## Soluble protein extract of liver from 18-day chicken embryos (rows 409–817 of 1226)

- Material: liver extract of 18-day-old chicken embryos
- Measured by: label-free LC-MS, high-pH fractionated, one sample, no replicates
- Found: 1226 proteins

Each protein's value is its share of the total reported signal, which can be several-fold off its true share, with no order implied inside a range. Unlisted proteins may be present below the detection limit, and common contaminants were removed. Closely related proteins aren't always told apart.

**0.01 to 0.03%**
symbol,description
A0A1D5NW88,Uncharacterized protein
AASS,Aminoadipate-semialdehyde synthase
ABCA8,Uncharacterized protein
ACAD11,Acyl-CoA dehydrogenase family member 11
ACADS,Acyl-CoA dehydrogenase short chain
ACOX2,Acyl-coenzyme A oxidase
ACTA1/ACTC1/ACTG2/…,"Actin, alpha skeletal muscle"
AGXT,Serine--pyruvate aminotransferase
AK3,"GTP:AMP phosphotransferase AK3, mitochondrial"
AKR1A1,Aldo-keto reductase family 1 member A1
AKR1B10L1,Uncharacterized protein
AKR1B10L3,aldose reductase
AKR7A2,Uncharacterized protein
ALDH1A1,Aldehyde dehydrogenase 1A1
AMDHD1,Uncharacterized protein
AMT,"Aminomethyltransferase, mitochondrial"
ANXA6,Annexin
AP2A2,AP-2 complex subunit alpha
APOO,MICOS complex subunit
ARCN1,Coatomer subunit delta
ASPH,Uncharacterized protein
ATAD3A,Uncharacterized protein
ATP2A2,Sarcoplasmic/endoplasmic reticulum calcium ATPase 2
ATP5A1WL,ATP synthase subunit alpha
ATP6V1A,V-type proton ATPase catalytic subunit A
ATP6V1E1,Uncharacterized protein
ATPIF1,Uncharacterized protein
BBOX1,Uncharacterized protein
BCAP29,Uncharacterized protein
BCAP31,Uncharacterized protein
BPHL,Uncharacterized protein
BRT-2,Beta-tropomyosin
BSG,Basigin
BUB3,"BUB3, mitotic checkpoint protein"
C1QBP,Uncharacterized protein
CAD,Uncharacterized protein
CAP1,Adenylyl cyclase-associated protein
CAPZB,F-actin-capping protein subunit beta isoforms 1 and 2
CBR1,Uncharacterized protein
CBS,Cystathionine beta-synthase
CD320,Uncharacterized protein
CDC37,Hsp90 co-chaperone Cdc37
CHCHD3,MICOS complex subunit
CHDH,Choline dehydrogenase
CIAPIN1,Anamorsin
CLIC4,Uncharacterized protein
CLTA,Clathrin light chain
CMPK,UMP-CMP kinase
COA3,Uncharacterized protein
COPG1,Coatomer subunit gamma
CROT,Uncharacterized protein
CTNNA1,Uncharacterized protein
CYB5R3,NADH-cytochrome b5 reductase
CYP1A5,Cytochrome P450 1A5
CYP27A1,Uncharacterized protein
CYP2AC2,Uncharacterized protein
DARS,"Aspartate--tRNA ligase, cytoplasmic"
DBT,Dihydrolipoamide acetyltransferase component of pyruvate dehydrogenase complex
DCTN2,Dynactin subunit 2
DDOST,Dolichyl-diphosphooligosaccharide--protein glycosyltransferase 48 kDa subunit
DDX5,DEAD-box RNA helicase
DECR2,Uncharacterized protein
DHRS4,Uncharacterized protein
DHTKD1,Uncharacterized protein
DMGDH,Uncharacterized protein
DNAJB11,Uncharacterized protein
DPYD,Dihydropyrimidine dehydrogenase
DYNC1H1,Uncharacterized protein
DYNLRB1L,Dynein light chain roadblock
EDF1,Endothelial differentiation-related factor 1 homolog
EHD3,Uncharacterized protein
EIF2B,Eukaryote initiation factor 2 beta
EIF2S3,Eukaryotic translation initiation factor 2 subunit 3
EIF3B,Eukaryotic translation initiation factor 3 subunit B
EIF3D,Eukaryotic translation initiation factor 3 subunit D
EIF3E,Eukaryotic translation initiation factor 3 subunit E
EIF3F,Eukaryotic translation initiation factor 3 subunit F
EIF3G,Uncharacterized protein
EIF3H,Eukaryotic translation initiation factor 3 subunit H
EIF4G1,Eukaryotic translation initiation factor 4 gamma 1
EPCAM,Epithelial cell adhesion molecule
EPHX2,Uncharacterized protein
ERLIN2,Uncharacterized protein
ETNPPL,Uncharacterized protein
F1P360,Cytoskeleton associated protein 4
FAM83H,Uncharacterized protein
FARSA,Phenylalanine--tRNA ligase alpha subunit
FGG,Uncharacterized protein
FKBP10,Peptidylprolyl isomerase
FKBP4,Peptidylprolyl isomerase
FKBP8,Peptidylprolyl isomerase
FN1,Fibronectin
FSCN1,Uncharacterized protein
FUBP1,Uncharacterized protein
FUBP3,Far upstream element binding protein 3
G3BP1,G3BP stress granule assembly factor 1
GALM,Aldose 1-epimerase
GAMT,Guanidinoacetate N-methyltransferase
GARS,Glycyl-tRNA synthetase
GCSH,"Glycine cleavage system H protein, mitochondrial"
GLOD4,Uncharacterized protein
GLRX3,Uncharacterized protein
GMPS,Uncharacterized protein
GSN,Gelsolin
GSS,Glutathione synthetase
GSTAL2,Uncharacterized protein
GSTAL3,Glutathione S-transferase 3
GSTK1,Glutathione S-transferase kappa
GSTT1L,glutathione transferase
H2A-IX,Histone H2A-IV
H3-IX/H3-I,Histone H3.3
HACL1,Uncharacterized protein
HAL,Histidine ammonia-lyase
HDLBP,Vigilin
HINT2Z,Uncharacterized protein
HMBS,Uncharacterized protein
HMGN2,Non-histone chromosomal protein HMG-14A
HNRNPAB,Uncharacterized protein
HNRNPM,Uncharacterized protein
HNRNPR,Uncharacterized protein
HNRNPU,Uncharacterized protein
HPGDS,Hematopoietic prostaglandin D synthase
HSP90AB1,Heat shock cognate protein HSP 90-beta
HYOU1,Hypoxia up-regulated protein 1
IDO2,Uncharacterized protein
IGF2BP1,Insulin-like growth factor 2 mRNA-binding protein 1
ILF2,Uncharacterized protein
IMPA1,Inositol-1-monophosphatase
ITIH2,Uncharacterized protein
IVD,Uncharacterized protein
KARS,Lysine--tRNA ligase
KLC4,Uncharacterized protein
KTN1,Kinectin
LGALS2,Galectin
LOC101749846,Uncharacterized protein
LOC107054363,Uncharacterized protein
MARC1,Mitochondrial amidoxime reducing component 1
MCCC2,Uncharacterized protein
MCM6,DNA helicase
MPC2,Mitochondrial pyruvate carrier
MRPL13,Uncharacterized protein
MRPS5,Uncharacterized protein
MTCH2,Uncharacterized protein
MTHFD1L,Uncharacterized protein
MTTPL,Microsomal triglyceride transfer protein large subunit-like protein
MVP,Major vault protein
MYH10,Uncharacterized protein
MYL6,Myosin light polypeptide 6
NADB-LER3,NADB-LER3
NAP1L1,Uncharacterized protein
NAP1L4,Uncharacterized protein
NARS,Uncharacterized protein
NASP,Uncharacterized protein
NDUFA13,Uncharacterized protein
NDUFA2,NADH dehydrogenase [ubiquinone] 1 alpha subcomplex subunit 2
NDUFA5,Uncharacterized protein
NDUFA6,NADH dehydrogenase [ubiquinone] 1 alpha subcomplex subunit 6
NDUFA8,NADH dehydrogenase [ubiquinone] 1 alpha subcomplex subunit 8
NDUFB1,NADH:ubiquinone oxidoreductase subunit B1
NDUFB6,Uncharacterized protein
NDUFB7,Uncharacterized protein
NDUFB9,Uncharacterized protein
NDUFS3,Uncharacterized protein
NDUFS4,Uncharacterized protein
NDUFS6,"NADH dehydrogenase [ubiquinone] iron-sulfur protein 6, mitochondrial"
NDUFV3,Uncharacterized protein
NSFL1C,NSFL1 cofactor p47
NT5C2,Cytosolic purine 5'-nucleotidase
NUCKS1,Uncharacterized protein
P4HA1,Prolyl 4-hydroxylase subunit alpha-1
PA2G4,Uncharacterized protein
PAFAH1B1,Lissencephaly-1 homolog
PAFAH1B2,Platelet-activating factor acetylhydrolase IB subunit alpha2
PAPSS2,Uncharacterized protein
PCCB,Propionyl-CoA carboxylase beta subunit
PDAP1,Uncharacterized protein
PDCD5,Uncharacterized protein
PDHX,Dihydrolipoamide acetyltransferase component of pyruvate dehydrogenase complex
PDLIM1,Uncharacterized protein
PFDN2,Uncharacterized protein
PFKL,ATP-dependent 6-phosphofructokinase
PGLS,Uncharacterized protein
PGM2,Phosphoglucomutase 2
PGRMC1,Membrane-associated progesterone receptor component 1
PGRMC2,Uncharacterized protein
PHYHD1,Uncharacterized protein
PIN1,Peptidyl-prolyl cis-trans isomerase
PKM,Pyruvate kinase
PLS3,Uncharacterized protein
PPCS,Uncharacterized protein
PRDX4,Uncharacterized protein
PRKAR1A,cAMP-dependent protein kinase type I-alpha regulatory subunit
PSMA2,Proteasome subunit alpha type
PSMB1,Uncharacterized protein
PSMB5,Proteasome subunit beta type-5
PSMC1,26S proteasome regulatory subunit 4
PSMC2,"Proteasome 26S subunit, ATPase 2"
PSMC5,Uncharacterized protein
PSMC6,"Proteasome 26S subunit, ATPase 6"
PSMD1,26S proteasome non-ATPase regulatory subunit 1
PSMD11,Uncharacterized protein
PSMD4,Uncharacterized protein
PTBP1,Uncharacterized protein
PTGFRN,Uncharacterized protein
PTGR1,Uncharacterized protein
PTMA,Uncharacterized protein
QARS,Uncharacterized protein
RAB11B,Uncharacterized protein
RANBP1,Uncharacterized protein
RBBP4,Histone-binding protein RBBP4
RNH1,Ribonuclease/angiogenin inhibitor 1
RNPEP,Uncharacterized protein
RPIA,Uncharacterized protein
RPL30,Large ribosomal subunit protein eL30
RPL36,Large ribosomal subunit protein eL36
RPL38,Uncharacterized protein
RPS15,Small ribosomal subunit protein uS19
RPS29,Uncharacterized protein
RTCB,tRNA-splicing ligase RtcB homolog
RUVBL1,RuvB-like helicase
SARDH,Uncharacterized protein
SARNP,Uncharacterized protein
SARS,Uncharacterized protein
SCCPDH,Uncharacterized protein
SEC13,Uncharacterized protein
SEC23A,Protein transport protein SEC23
SEC31A,Protein transport protein Sec31A
SEPT7,Uncharacterized protein
SEPTIN2,Septin-2
SERBP1,Uncharacterized protein
SFXN2,Uncharacterized protein
SH3BGRL3,SH3 domain-binding glutamic acid-rich-like protein
SLC25A13,Uncharacterized protein
SLC25A4,Solute carrier family 25 member 4
SLC27A2,Uncharacterized protein
SNRPD3,Small nuclear ribonucleoprotein Sm D3
SNRPF,Uncharacterized protein
SOT3A1L,Sulfotransferase
SPR,Uncharacterized protein
SSB,Uncharacterized protein
SSR1,Uncharacterized protein
STAU2,Uncharacterized protein
STT3B,Uncharacterized protein
STX7,Uncharacterized protein
SULT1C,Sulfotransferase
SUMO1,Small ubiquitin-related modifier 1
SUMO2,Small ubiquitin-related modifier 2
SYNCRIP,Uncharacterized protein
TARS,Uncharacterized protein
TBCA,Tubulin-specific chaperone A
TBRG4,Uncharacterized protein
TF,Ovotransferrin
TMED10,Uncharacterized protein
TPT1,Translationally-controlled tumor protein homolog
TRAP1,TNF receptor associated protein 1
TUBA1C,Tubulin alpha-5 chain
TUBB2A,Tubulin beta-2 chain
TXNDC5,Uncharacterized protein
UBA5,Ubiquitin-like modifier-activating enzyme 5
UBE2N,Uncharacterized protein
UBE2V1,Ubiquitin-conjugating enzyme E2 variant 1
UGDH,UDP-glucose 6-dehydrogenase
UPB1,Uncharacterized protein
UQCRQ,Uncharacterized protein
USP14,Uncharacterized protein
VAPA,Uncharacterized protein
VCL,Vinculin
VWA8,Uncharacterized protein
WDR1,WD repeat-containing protein 1
XPNPEP1,Uncharacterized protein
XYLB,Xylulokinase
YBX3,Uncharacterized protein

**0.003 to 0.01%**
gene,description
A0A1D5PD80,Uncharacterized protein
A0A1D5PDK5,Transgelin 2
A1CF,Uncharacterized protein
ABCB11,Uncharacterized protein
ACADSB,Uncharacterized protein
ACBD5,Acyl-CoA-binding domain-containing protein 5
ACP1,Low molecular weight phosphotyrosine protein phosphatase
ACY1L,Uncharacterized protein
ADI1,Acireductone dioxygenase
ADRM1,Proteasomal ubiquitin receptor ADRM1
AGMAT,"Agmatinase, mitochondrial"
AGPAT3,Uncharacterized protein
AK1,Adenylate kinase isoenzyme 1
ANKFY1,Uncharacterized protein
APMAP,Adipocyte plasma membrane-associated protein
ASMTL,Uncharacterized protein
ASNS,Asparagine synthetase [glutamine-hydrolyzing]
ATP6V1B,V-type proton ATPase subunit B
ATP6V1G1,V-type proton ATPase subunit G
AUH,Uncharacterized protein
CA9,Uncharacterized protein
CAPRIN1,Cell cycle associated protein 1
CAPZA1,F-actin-capping protein subunit alpha-1
CD47,CD47 glycoprotein isoform A
CLTCL1,Clathrin heavy chain
CNPY2,Uncharacterized protein
COPB2,Coatomer subunit beta
CORO1C,Coronin
CRAT,Uncharacterized protein
CRYZ,Uncharacterized protein
CS,Citrate synthase
CSE1L,Uncharacterized protein
CTBP1,C-terminal-binding protein 1
CTSD,Cathepsin D
DEK,DEK proto-oncogene
DHDH,Uncharacterized protein
DLAT,Acetyltransferase component of pyruvate dehydrogenase complex
DLST,Uncharacterized protein
DNAJB4,Uncharacterized protein
DNAJC19,Uncharacterized protein
EIF1,Eukaryotic translation initiation factor 1
EIF4A3,Eukaryotic initiation factor 4A-III
EIF5A2,Eukaryotic translation initiation factor 5A-2
ELAVL1,ELAV-like protein
ELOC,Uncharacterized protein
ERP44,Uncharacterized protein
ETF1,Uncharacterized protein
FAM162A,Uncharacterized protein
FARP1,"FERM, ARHGEF and pleckstrin domain-containing protein 1"
FARSB,Uncharacterized protein
FERMT2,Uncharacterized protein
FGA,Fibrinogen alpha chain
FTCD,Formimidoyltransferase-cyclodeaminase
FUS,Uncharacterized protein
GBE1,Uncharacterized protein
GK,Uncharacterized protein
HAGH,"Hydroxyacylglutathione hydrolase, mitochondrial"
HGD,Uncharacterized protein
HMGB1,High mobility group protein B1
HSD11B1b,11-beta-hydroxysteroid dehydrogenase 1
HSPA4,Uncharacterized protein
HSPA4L,Uncharacterized protein
HSPBP1,Uncharacterized protein
IARS2,"Isoleucine--tRNA ligase, mitochondrial"
IMPDH2,Uncharacterized protein
IQGAP2,Uncharacterized protein
LARS,Uncharacterized protein
LASP1,Uncharacterized protein
LDHA,L-lactate dehydrogenase A chain
LIN7C,Protein lin-7 homolog C
LOC426023,Uncharacterized protein
LRP1,Low-density lipoprotein receptor-related protein 1
MARCKSL1,MARCKS like 1
MCM4,DNA helicase
MCT2L,Uncharacterized protein
MELTF,Ovotransferrin
MIA3,Uncharacterized protein
MRPL10,Uncharacterized protein
MRPL12,Uncharacterized protein
NAA10L,Uncharacterized protein
NACA,Uncharacterized protein
NDUFA4,Uncharacterized protein
NDUFA9,Uncharacterized protein
NDUFS2,Uncharacterized protein
NES,Uncharacterized protein
NME4,Nucleoside diphosphate kinase
NPEPPS,Uncharacterized protein
NUDC,Nuclear migration protein nudC
PARP1,Poly [ADP-ribose] polymerase 1
PBEF1,Nicotinamide phosphoribosyltransferase
PDCD6IP,Programmed cell death 6 interacting protein
PGD,"6-phosphogluconate dehydrogenase, decarboxylating"
PGM1,Uncharacterized protein
PIN4,Peptidyl-prolyl cis-trans isomerase
PNPO,Uncharacterized protein
POR,NADPH--cytochrome P450 reductase
PPM1B,Uncharacterized protein
PPM1G,Uncharacterized protein
PPP4R2,Serine/threonine-protein phosphatase 4 regulatory subunit 2
PREP,Uncharacterized protein
PRKAR2A,Uncharacterized protein
PRPF19,Pre-mRNA-processing factor 19
PSAP,Prosaposin
PSMA3,Proteasome endopeptidase complex
PSMD12,Uncharacterized protein
PSME3,Proteasome activator complex subunit 3
PTGES3,Prostaglandin E synthase 3
QKI,KH domain-containing RNA-binding protein QKI
RAB6A,Ras-related protein Rab-6A
RAD23A,Uncharacterized protein
RAP1GDS1,Uncharacterized protein
RBX1,Uncharacterized protein
RCN1L,Reticulocalbin 1
RPL9,Uncharacterized protein
SEC61G,Sec61 translocon gamma subunit
SEPT9,Septin 9
SERPINH1,Serpin H1
SET,Uncharacterized protein
SF3A1,Uncharacterized protein
SGTA,Uncharacterized protein
SLCO1B3,Solute carrier organic anion transporter family member
SNAP23,Synaptosomal-associated protein
SNRPD1,Small nuclear ribonucleoprotein Sm D1
SRSF2,Serine/arginine-rich splicing factor 2
SSR3,Uncharacterized protein
STT3A,Uncharacterized protein
TJP1,Uncharacterized protein
TPD52L2,Uncharacterized protein
TPP2,Uncharacterized protein
UGP2,UTP--glucose-1-phosphate uridylyltransferase
UMPS,Uncharacterized protein
UQCR10,Uncharacterized protein
UQCR11,Uncharacterized protein
UQCRB,Cytochrome b-c1 complex subunit 7
VAT1,Uncharacterized protein
XPNPEP2,Uncharacterized protein
YARS1,"Tyrosine--tRNA ligase, cytoplasmic"